# Sus scrofa CHPF Hexosyltransferase

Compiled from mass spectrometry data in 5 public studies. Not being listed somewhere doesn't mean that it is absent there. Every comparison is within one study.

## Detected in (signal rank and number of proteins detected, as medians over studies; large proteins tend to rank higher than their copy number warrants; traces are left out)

anterior pituitary cells [no. 1200 of 6400 (1 study)]
granulosa cells [no. 1600 of 3700 (2 studies, 1400 to 1800)]
pancreatic ductal organoids [no. 3200 of 8300 (1 study)]
pituitary gland [no. 3400 of 6400 (1 study)]